## Chaetomium thermophilum DBP2, ATP-dependent RNA helicase DBP2

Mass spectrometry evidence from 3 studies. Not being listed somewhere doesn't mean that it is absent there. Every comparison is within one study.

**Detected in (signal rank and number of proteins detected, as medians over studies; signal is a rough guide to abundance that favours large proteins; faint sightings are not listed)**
mycelium; #480 of 3700 (1 study)
cultured cells; #1200 of 5000 (1 study)

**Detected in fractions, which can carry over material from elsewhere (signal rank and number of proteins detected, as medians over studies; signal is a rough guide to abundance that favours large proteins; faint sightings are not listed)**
cultured cells, high-molecular-weight SEC fractions; #620 of 3000 (1 study)